**rpt-4 – Proteasome 26S subunit in Neurospora crassa [Q7S2J5]**

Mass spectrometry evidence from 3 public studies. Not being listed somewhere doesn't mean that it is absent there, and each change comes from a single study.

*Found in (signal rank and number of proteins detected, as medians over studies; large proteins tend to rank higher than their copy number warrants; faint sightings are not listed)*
mycelium  no. 340 of 3600 (1 study)
conidia  no. 390 of 3600 (1 study)
cultured cells  no. 490 of 3200 (2 studies, 430 to 550)